## Toxoplasma gondii TGGT1_247530 (Uncharacterized protein) [transcript=TGGT1_247530-t26_1]

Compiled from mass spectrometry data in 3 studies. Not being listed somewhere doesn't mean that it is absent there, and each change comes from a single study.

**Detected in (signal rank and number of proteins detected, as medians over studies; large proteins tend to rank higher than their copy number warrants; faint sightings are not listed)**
- cultured cells	no. 1600 of 2600 (1 study)
- tachyzoites	no. 2900 of 4800 (2 studies, 2800 to 3000)

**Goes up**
- iron depletion (deferoxamine) vs control — Toxoplasma gondii GT1 tachyzoites purified from infected human foreskin fibroblast cultures — 3.1× (n=3)